# Septation ring formation regulator EzrA (ezrA) in Streptococcus pneumoniae [Q04L94]

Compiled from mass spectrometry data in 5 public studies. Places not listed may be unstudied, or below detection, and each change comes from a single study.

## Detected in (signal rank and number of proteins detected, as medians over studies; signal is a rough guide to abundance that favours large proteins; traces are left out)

- cultured cells	rank 120 of 1100 (3 studies, 99 to 230)

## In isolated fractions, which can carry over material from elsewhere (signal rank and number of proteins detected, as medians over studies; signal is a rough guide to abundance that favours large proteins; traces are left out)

- cultured cells, extracellular vesicles	rank 53 of 660 (1 study)

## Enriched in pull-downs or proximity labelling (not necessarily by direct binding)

- GpsB-FLAG pull-down vs untagged wild-type mock pull-down [anti-FLAG pull-downs from formaldehyde-crosslinked Streptococcus pneumoniae D39 cells grown in BHI medium]: 3-fold (n=3)